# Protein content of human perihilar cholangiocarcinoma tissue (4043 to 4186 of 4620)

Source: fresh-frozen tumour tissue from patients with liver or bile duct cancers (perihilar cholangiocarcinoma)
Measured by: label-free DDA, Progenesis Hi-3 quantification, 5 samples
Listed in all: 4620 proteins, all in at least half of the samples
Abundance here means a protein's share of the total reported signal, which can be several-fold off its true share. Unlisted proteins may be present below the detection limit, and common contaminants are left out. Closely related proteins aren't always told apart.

{"gene": "TXNL4A", "accession": "P83876", "amount (ppm)": 2.4, "detected_in": "5/5"}
{"gene": "NELFCD", "accession": "Q8IXH7", "amount (ppm)": 2.4, "detected_in": "5/5"}
{"gene": "TMCC3", "accession": "Q9ULS5", "amount (ppm)": 2.4, "detected_in": "5/5"}
{"gene": "EXT1", "accession": "Q16394", "amount (ppm)": 2.4, "detected_in": "5/5"}
{"gene": "SGPP1", "accession": "Q9BX95", "amount (ppm)": 2.4, "detected_in": "5/5"}
{"gene": "PCID2", "accession": "Q5JVF3", "amount (ppm)": 2.4, "detected_in": "5/5"}
{"gene": "VPS50", "accession": "Q96JG6", "amount (ppm)": 2.4, "detected_in": "5/5"}
{"gene": "PAIP1", "accession": "Q9H074", "amount (ppm)": 2.4, "detected_in": "5/5"}
{"gene": "PAF1", "accession": "Q8N7H5", "amount (ppm)": 2.4, "detected_in": "5/5"}
{"gene": "LMTK2", "accession": "Q8IWU2", "amount (ppm)": 2.4, "detected_in": "5/5"}
{"gene": "NOP14", "accession": "P78316", "amount (ppm)": 2.4, "detected_in": "5/5"}
{"gene": "DCTPP1", "accession": "Q9H773", "amount (ppm)": 2.3, "detected_in": "5/5"}
{"gene": "CSGALNACT1", "accession": "Q8TDX6", "amount (ppm)": 2.3, "detected_in": "5/5"}
{"gene": "AQP9", "accession": "O43315", "amount (ppm)": 2.3, "detected_in": "5/5"}
{"gene": "PTPRE", "accession": "P23469", "amount (ppm)": 2.3, "detected_in": "5/5"}
{"gene": "DIP2B", "accession": "Q9P265", "amount (ppm)": 2.3, "detected_in": "5/5"}
{"gene": "TTC38", "accession": "Q5R3I4", "amount (ppm)": 2.3, "detected_in": "5/5"}
{"gene": "SLC25A42", "accession": "Q86VD7", "amount (ppm)": 2.3, "detected_in": "5/5"}
{"gene": "ACSM3", "accession": "Q53FZ2", "amount (ppm)": 2.3, "detected_in": "4/5"}
{"gene": "CAMK1", "accession": "Q14012", "amount (ppm)": 2.3, "detected_in": "5/5"}
{"gene": "POLR1C", "accession": "O15160", "amount (ppm)": 2.3, "detected_in": "5/5"}
{"gene": "PKP4", "accession": "Q99569", "amount (ppm)": 2.3, "detected_in": "5/5"}
{"gene": "ROBO1", "accession": "Q9Y6N7", "amount (ppm)": 2.3, "detected_in": "5/5"}
{"gene": "ROCK1", "accession": "Q13464", "amount (ppm)": 2.3, "detected_in": "5/5"}
{"gene": "ABHD3", "accession": "Q8WU67", "amount (ppm)": 2.3, "detected_in": "5/5"}
{"gene": "SARM1", "accession": "Q6SZW1", "amount (ppm)": 2.3, "detected_in": "5/5"}
{"gene": "WDR13", "accession": "Q9H1Z4", "amount (ppm)": 2.3, "detected_in": "5/5"}
{"gene": "INTS13", "accession": "Q9NVM9", "amount (ppm)": 2.2, "detected_in": "5/5"}
{"gene": "VPS41", "accession": "P49754", "amount (ppm)": 2.2, "detected_in": "5/5"}
{"gene": "ASCC2", "accession": "Q9H1I8", "amount (ppm)": 2.2, "detected_in": "5/5"}
{"gene": "GNL1", "accession": "P36915", "amount (ppm)": 2.2, "detected_in": "5/5"}
{"gene": "MKI67", "accession": "P46013", "amount (ppm)": 2.2, "detected_in": "5/5"}
{"gene": "OSBPL11", "accession": "Q9BXB4", "amount (ppm)": 2.2, "detected_in": "5/5"}
{"gene": "DPY19L3", "accession": "Q6ZPD9", "amount (ppm)": 2.2, "detected_in": "5/5"}
{"gene": "IGSF3", "accession": "O75054", "amount (ppm)": 2.2, "detected_in": "5/5"}
{"gene": "ACSM1", "accession": "Q08AH1", "amount (ppm)": 2.2, "detected_in": "5/5"}
{"gene": "VPS33A", "accession": "Q96AX1", "amount (ppm)": 2.2, "detected_in": "5/5"}
{"gene": "ATP8A1", "accession": "Q9Y2Q0", "amount (ppm)": 2.2, "detected_in": "4/5"}
{"gene": "SNX27", "accession": "Q96L92", "amount (ppm)": 2.2, "detected_in": "5/5"}
{"gene": "CPXM2", "accession": "Q8N436", "amount (ppm)": 2.2, "detected_in": "5/5"}
{"gene": "TJP3", "accession": "O95049", "amount (ppm)": 2.2, "detected_in": "5/5"}
{"gene": "ITGB8", "accession": "P26012", "amount (ppm)": 2.2, "detected_in": "5/5"}
{"gene": "NFASC", "accession": "O94856", "amount (ppm)": 2.2, "detected_in": "5/5"}
{"gene": "ZZEF1", "accession": "O43149", "amount (ppm)": 2.2, "detected_in": "5/5"}
{"gene": "LACTB2", "accession": "Q53H82", "amount (ppm)": 2.1, "detected_in": "5/5"}
{"gene": "TRADD", "accession": "Q15628", "amount (ppm)": 2.1, "detected_in": "5/5"}
{"gene": "SHC1", "accession": "P29353", "amount (ppm)": 2.1, "detected_in": "5/5"}
{"gene": "ELP1", "accession": "O95163", "amount (ppm)": 2.1, "detected_in": "5/5"}
{"gene": "NEDD4L", "accession": "Q96PU5", "amount (ppm)": 2.1, "detected_in": "5/5"}
{"gene": "SLC25A51", "accession": "Q9H1U9", "amount (ppm)": 2.1, "detected_in": "5/5"}
{"gene": "DOCK1", "accession": "Q14185", "amount (ppm)": 2.1, "detected_in": "5/5"}
{"gene": "WDR91", "accession": "A4D1P6", "amount (ppm)": 2.1, "detected_in": "5/5"}
{"gene": "ZMYND8", "accession": "Q9ULU4", "amount (ppm)": 2.1, "detected_in": "5/5"}
{"gene": "INTS9", "accession": "Q9NV88", "amount (ppm)": 2.1, "detected_in": "5/5"}
{"gene": "SERPINA7", "accession": "P05543", "amount (ppm)": 2.1, "detected_in": "5/5"}
{"gene": "MAP2K3", "accession": "P46734", "amount (ppm)": 2.1, "detected_in": "5/5"}
{"gene": "MAPK14", "accession": "Q16539", "amount (ppm)": 2.1, "detected_in": "5/5"}
{"gene": "INTS10", "accession": "Q9NVR2", "amount (ppm)": 2.1, "detected_in": "5/5"}
{"gene": "POGZ", "accession": "Q7Z3K3", "amount (ppm)": 2.1, "detected_in": "5/5"}
{"gene": "SLC25A30", "accession": "Q5SVS4", "amount (ppm)": 2.1, "detected_in": "5/5"}
{"gene": "KIF1C", "accession": "O43896", "amount (ppm)": 2.1, "detected_in": "5/5"}
{"gene": "NEK9", "accession": "Q8TD19", "amount (ppm)": 2.1, "detected_in": "5/5"}
{"gene": "NTN4", "accession": "Q9HB63", "amount (ppm)": 2, "detected_in": "5/5"}
{"gene": "BLOC1S3", "accession": "Q6QNY0", "amount (ppm)": 2, "detected_in": "5/5"}
{"gene": "RAD50", "accession": "Q92878", "amount (ppm)": 2, "detected_in": "5/5"}
{"gene": "CDK5", "accession": "Q00535", "amount (ppm)": 2, "detected_in": "5/5"}
{"gene": "ARAF", "accession": "P10398", "amount (ppm)": 2, "detected_in": "5/5"}
{"gene": "B3GNT6", "accession": "Q6ZMB0", "amount (ppm)": 2, "detected_in": "5/5"}
{"gene": "DDB2", "accession": "Q92466", "amount (ppm)": 2, "detected_in": "5/5"}
{"gene": "SPART", "accession": "Q8N0X7", "amount (ppm)": 2, "detected_in": "5/5"}
{"gene": "NQO2", "accession": "P16083", "amount (ppm)": 2, "detected_in": "5/5"}
{"gene": "ERCC3", "accession": "P19447", "amount (ppm)": 2, "detected_in": "5/5"}
{"gene": "RICTOR", "accession": "Q6R327", "amount (ppm)": 2, "detected_in": "5/5"}
{"gene": "COMMD2", "accession": "Q86X83", "amount (ppm)": 2, "detected_in": "5/5"}
{"gene": "HECTD3", "accession": "Q5T447", "amount (ppm)": 2, "detected_in": "5/5"}
{"gene": "CCDC93", "accession": "Q567U6", "amount (ppm)": 2, "detected_in": "5/5"}
{"gene": "NMT2", "accession": "O60551", "amount (ppm)": 2, "detected_in": "5/5"}
{"gene": "SORCS2", "accession": "Q96PQ0", "amount (ppm)": 2, "detected_in": "5/5"}
{"gene": "FASTKD2", "accession": "Q9NYY8", "amount (ppm)": 2, "detected_in": "5/5"}
{"gene": "FGFR1OP2", "accession": "Q9NVK5", "amount (ppm)": 2, "detected_in": "5/5"}
{"gene": "CYP7A1", "accession": "P22680", "amount (ppm)": 2, "detected_in": "5/5"}
{"gene": "GUCY1B1", "accession": "Q02153", "amount (ppm)": 1.9, "detected_in": "5/5"}
{"gene": "PIR", "accession": "O00625", "amount (ppm)": 1.9, "detected_in": "5/5"}
{"gene": "TRIM26", "accession": "Q12899", "amount (ppm)": 1.9, "detected_in": "5/5"}
{"gene": "DICER1", "accession": "Q9UPY3", "amount (ppm)": 1.9, "detected_in": "5/5"}
{"gene": "CLCN5", "accession": "P51795", "amount (ppm)": 1.9, "detected_in": "5/5"}
{"gene": "EXOSC6", "accession": "Q5RKV6", "amount (ppm)": 1.9, "detected_in": "5/5"}
{"gene": "INTS14", "accession": "Q96SY0", "amount (ppm)": 1.9, "detected_in": "5/5"}
{"gene": "ELMO3", "accession": "Q96BJ8", "amount (ppm)": 1.9, "detected_in": "5/5"}
{"gene": "ERC1", "accession": "Q8IUD2", "amount (ppm)": 1.9, "detected_in": "5/5"}
{"gene": "TBC1D2B", "accession": "Q9UPU7", "amount (ppm)": 1.9, "detected_in": "5/5"}
{"gene": "C3orf33", "accession": "Q6P1S2", "amount (ppm)": 1.9, "detected_in": "5/5"}
{"gene": "VPS39", "accession": "Q96JC1", "amount (ppm)": 1.9, "detected_in": "5/5"}
{"gene": "ARVCF", "accession": "O00192", "amount (ppm)": 1.9, "detected_in": "5/5"}
{"gene": "CYP1A2", "accession": "P05177", "amount (ppm)": 1.9, "detected_in": "5/5"}
{"gene": "PROC", "accession": "P04070", "amount (ppm)": 1.9, "detected_in": "5/5"}
{"gene": "CYP2B6", "accession": "P20813", "amount (ppm)": 1.8, "detected_in": "5/5"}
{"gene": "BHMT2", "accession": "Q9H2M3", "amount (ppm)": 1.8, "detected_in": "5/5"}
{"gene": "MR1", "accession": "Q95460", "amount (ppm)": 1.8, "detected_in": "5/5"}
{"gene": "DDX3Y", "accession": "O15523", "amount (ppm)": 1.8, "detected_in": "5/5"}
{"gene": "KIDINS220", "accession": "Q9ULH0", "amount (ppm)": 1.8, "detected_in": "5/5"}
{"gene": "ALDH3A1", "accession": "P30838", "amount (ppm)": 1.8, "detected_in": "5/5"}
{"gene": "GNL3", "accession": "Q9BVP2", "amount (ppm)": 1.8, "detected_in": "5/5"}
{"gene": "MTFR1L", "accession": "Q9H019", "amount (ppm)": 1.8, "detected_in": "5/5"}
{"gene": "CSNK1E", "accession": "P49674", "amount (ppm)": 1.8, "detected_in": "5/5"}
{"gene": "NOP9", "accession": "Q86U38", "amount (ppm)": 1.8, "detected_in": "5/5"}
{"gene": "DDX54", "accession": "Q8TDD1", "amount (ppm)": 1.8, "detected_in": "5/5"}
{"gene": "GP2", "accession": "P55259", "amount (ppm)": 1.8, "detected_in": "5/5"}
{"gene": "SLC26A2", "accession": "P50443", "amount (ppm)": 1.8, "detected_in": "5/5"}
{"gene": "ARHGEF10L", "accession": "Q9HCE6", "amount (ppm)": 1.8, "detected_in": "5/5"}
{"gene": "EXOC6B", "accession": "Q9Y2D4", "amount (ppm)": 1.8, "detected_in": "5/5"}
{"gene": "NUDT9", "accession": "Q9BW91", "amount (ppm)": 1.8, "detected_in": "5/5"}
{"gene": "CYP4A11", "accession": "Q02928", "amount (ppm)": 1.8, "detected_in": "5/5"}
{"gene": "LSG1", "accession": "Q9H089", "amount (ppm)": 1.8, "detected_in": "5/5"}
{"gene": "CLASP1", "accession": "Q7Z460", "amount (ppm)": 1.8, "detected_in": "5/5"}
{"gene": "DST", "accession": "Q03001", "amount (ppm)": 1.8, "detected_in": "5/5"}
{"gene": "CPXM1", "accession": "Q96SM3", "amount (ppm)": 1.7, "detected_in": "5/5"}
{"gene": "CBSL", "accession": "P0DN79", "amount (ppm)": 1.7, "detected_in": "5/5"}
{"gene": "SEPSECS", "accession": "Q9HD40", "amount (ppm)": 1.7, "detected_in": "5/5"}
{"gene": "LYAR", "accession": "Q9NX58", "amount (ppm)": 1.7, "detected_in": "5/5"}
{"gene": "TRIO", "accession": "O75962", "amount (ppm)": 1.7, "detected_in": "5/5"}
{"gene": "KMO", "accession": "O15229", "amount (ppm)": 1.7, "detected_in": "5/5"}
{"gene": "SPIN1", "accession": "Q9Y657", "amount (ppm)": 1.7, "detected_in": "5/5"}
{"gene": "SERPINA5", "accession": "P05154", "amount (ppm)": 1.7, "detected_in": "5/5"}
{"gene": "CLN3", "accession": "Q13286", "amount (ppm)": 1.7, "detected_in": "5/5"}
{"gene": "DDX50", "accession": "Q9BQ39", "amount (ppm)": 1.7, "detected_in": "5/5"}
{"gene": "EPB41L5", "accession": "Q9HCM4", "amount (ppm)": 1.7, "detected_in": "5/5"}
{"gene": "IGHV1-2", "accession": "P23083", "amount (ppm)": 1.7, "detected_in": "5/5"}
{"gene": "PPP2R5E", "accession": "Q16537", "amount (ppm)": 1.7, "detected_in": "5/5"}
{"gene": "TMTC4", "accession": "Q5T4D3", "amount (ppm)": 1.7, "detected_in": "5/5"}
{"gene": "FRK", "accession": "P42685", "amount (ppm)": 1.7, "detected_in": "5/5"}
{"gene": "F12", "accession": "P00748", "amount (ppm)": 1.7, "detected_in": "5/5"}
{"gene": "SEH1L", "accession": "Q96EE3", "amount (ppm)": 1.7, "detected_in": "5/5"}
{"gene": "ARMC8", "accession": "Q8IUR7", "amount (ppm)": 1.7, "detected_in": "5/5"}
{"gene": "PM20D2", "accession": "Q8IYS1", "amount (ppm)": 1.7, "detected_in": "5/5"}
{"gene": "TCN1", "accession": "P20061", "amount (ppm)": 1.7, "detected_in": "5/5"}
{"gene": "GPT", "accession": "P24298", "amount (ppm)": 1.7, "detected_in": "5/5"}
{"gene": "CTCF", "accession": "P49711", "amount (ppm)": 1.7, "detected_in": "5/5"}
{"gene": "ECM2", "accession": "O94769", "amount (ppm)": 1.7, "detected_in": "5/5"}
{"gene": "WDR12", "accession": "Q9GZL7", "amount (ppm)": 1.7, "detected_in": "5/5"}
{"gene": "HNF1B", "accession": "P35680", "amount (ppm)": 1.7, "detected_in": "5/5"}
{"gene": "AKR1D1", "accession": "P51857", "amount (ppm)": 1.7, "detected_in": "5/5"}
{"gene": "ZNF512B", "accession": "Q96KM6", "amount (ppm)": 1.6, "detected_in": "5/5"}
{"gene": "EIF2D", "accession": "P41214", "amount (ppm)": 1.6, "detected_in": "5/5"}